Mytilus galloprovincialis MGAL_10B073910 (Microsomal glutathione S-transferase 1) [A0A8B6DP64]

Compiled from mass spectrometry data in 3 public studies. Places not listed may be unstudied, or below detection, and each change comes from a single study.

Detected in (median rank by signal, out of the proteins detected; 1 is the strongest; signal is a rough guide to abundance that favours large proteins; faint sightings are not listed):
- hemocytes [#540 of 1100 (1 study)]
- oocytes [#1700 of 2700 (1 study)]
- gill [#2300 of 3600 (1 study)]